== Saccharomyces cerevisiae Oligomycin resistance ATP-dependent permease YOR1 (YOR1) ==

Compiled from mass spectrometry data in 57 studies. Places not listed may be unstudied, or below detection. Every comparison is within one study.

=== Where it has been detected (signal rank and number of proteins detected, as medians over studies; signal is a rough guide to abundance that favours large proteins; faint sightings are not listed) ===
• cultured cells; #1700 of 3600 (42 studies, middle half 1100 to 2200)

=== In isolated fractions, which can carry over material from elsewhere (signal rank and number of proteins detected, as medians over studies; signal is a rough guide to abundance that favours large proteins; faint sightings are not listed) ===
• cultured cells, carbonate-washed membranes; #160 of 2900 (1 study)
• cultured cells, ER membranes, Elo3 immunoisolation; #140 of 2100 (1 study)
• cultured cells, vacuolar membrane; #190 of 2600 (1 study)
• cultured cells, nucleus; #220 of 3400 (1 study)
• cultured cells, chromatin; #370 of 4300 (2 studies, 210 to 540)
• cultured cells, ER membranes, Rtn1 immunoisolation; #230 of 1600 (1 study)
• cultured cells, crude membranes; #490 of 3500 (1 study)
• cultured cells, insoluble fraction; #490 of 3000 (2 studies, 430 to 550)
• cultured cells, mitochondria; #680 of 2900 (2 studies, 600 to 760)

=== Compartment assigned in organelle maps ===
• plasma membrane; yeast cells

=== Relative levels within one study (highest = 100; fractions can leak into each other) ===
• fractions of cultured cells: ER membranes, Rtn1 immunoisolation 100, carbonate-washed membranes 66, crude membranes 28, whole 14

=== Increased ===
• tunicamycin (4 h) vs untreated, in wild-type Saccharomyces cerevisiae cells grown in SCD medium: 2.5× (n=4)
• 42 °C for 60 min vs 25 °C, wild type, in Saccharomyces cerevisiae cells: 4.3× (n=3)
• 2 h recovery vs YPE growth, wild type, in Saccharomyces cerevisiae cells: 1.9× (n=3)
• spe1 deletion vs wild type, both under 6 h nitrogen starvation, in Saccharomyces cerevisiae BY4741 yeast cells: 1.6× (n=4)
• 8 mM DTT (2 h) vs untreated, in whole-cell homogenate of Saccharomyces cerevisiae (strain SSY122) cells grown in SCD medium: 9.8× (n=3)
• 2 ug/ml tunicamycin (3 h) vs untreated, in whole-cell homogenate of Saccharomyces cerevisiae (strain SSY122) cells grown in SCD medium: 3.8× (n=3)
• PSD1 overexpression import stress vs no stress, in whole-cell lysates of W303 yeast expressing V5-Pdr3: 1.5× (n=3)

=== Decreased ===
• Zeocin vs untreated, in wild-type cells, in chromatin fraction of alpha-factor G1-arrested Saccharomyces cerevisiae cells: 1.4× (n=3)
• 42 °C for 60 min vs 25 °C, Hsf1-depleted Msn2/4-deleted cells, in Saccharomyces cerevisiae cells: 3.2× (n=3)
• 37 °C for 60 min vs 25 °C, Hsf1-depleted Msn2/4-deleted cells, in Saccharomyces cerevisiae cells: 2.4× (n=3)
• 41°C for 4 h vs 25°C, in wild-type, in Saccharomyces cerevisiae BY4741 cells grown in YPD: 2.2× (n=3)
• desiccated and rehydrated soluble fraction vs total lysate, in clarified lysate of Saccharomyces cerevisiae BY4742 cells from log-phase culture: 2.2× (n=3)
• oleate vs glucose as carbon source, in whole cells of Saccharomyces cerevisiae strain BY4741: 1.5× (n=4)

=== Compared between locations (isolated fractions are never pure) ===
• pellet vs supernatant fraction, unstressed, in high-speed sedimentation fractions of cross-linked lysate of Saccharomyces cerevisiae cells expressing Myc-tagged Tpk3: quantified only in pellet unstressed (n=3)
• Elo3-isolated ER membranes vs whole cell lysate, in Saccharomyces cerevisiae cells expressing Elo3 bait grown in SCD complete medium: 11× higher (n=3)
• Rtn1-isolated ER membranes vs whole cell lysate, in Saccharomyces cerevisiae cells expressing Rtn1 bait grown in SCD complete medium: 11× higher (n=3)

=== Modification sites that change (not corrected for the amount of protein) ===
• S10 phosphorylation (P53049): PKA inhibitor vs untreated, in exponential growth, in Saccharomyces cerevisiae cells grown in SD medium: 2× higher (n=3)
• S10 phosphorylation (P53049): 8 days of starvation vs exponential growth, both untreated, in Saccharomyces cerevisiae cells grown in SD medium: quantified only in exponential untreated (n=3)
• S18 phosphorylation (P53049): nocodazole mitotic arrest (90 min) vs early S-phase (30 min) after release from G1, in W303 Saccharomyces cerevisiae cells synchronized in G1 with alpha factor and released: 1.9× higher (n=3)
• S18 phosphorylation (P53049): nitrogen starvation vs exponential growth, wild type, in Saccharomyces cerevisiae wild-type cells grown in synthetic dextrose complete medium: 3.9× lower (n=6)
• S24 phosphorylation (P53049): nocodazole mitotic arrest (90 min) vs early S-phase (30 min) after release from G1, in W303 Saccharomyces cerevisiae cells synchronized in G1 with alpha factor and released: 2.3× higher (n=3)
• S43 phosphorylation (P53049): nitrogen starvation vs exponential growth, wild type, in Saccharomyces cerevisiae wild-type cells grown in synthetic dextrose complete medium: 2.7× lower (n=6)
• S49 phosphorylation (P53049): nocodazole mitotic arrest (90 min) vs early S-phase (30 min) after release from G1, in W303 Saccharomyces cerevisiae cells synchronized in G1 with alpha factor and released: 1.8× higher (n=3)
• S851 phosphorylation (P53049): rapamycin for 1 h vs untreated, in npr1 deletion cells, in Saccharomyces cerevisiae cells grown in synthetic dextrose complete medium: 1.5× higher (n=3)
• S851 phosphorylation (P53049): nitrogen starvation vs exponential growth, wild type, in Saccharomyces cerevisiae wild-type cells grown in synthetic dextrose complete medium: 1.5× higher (n=6)
• T35 phosphorylation (P53049): nitrogen starvation vs exponential growth, wild type, in Saccharomyces cerevisiae wild-type cells grown in synthetic dextrose complete medium: 4.1× lower (n=6)
• T848 and/or S851 phosphorylation (P53049): starvation vs exponential growth, in Saccharomyces cerevisiae BY4741 cells: quantified only in Exponential (n=2)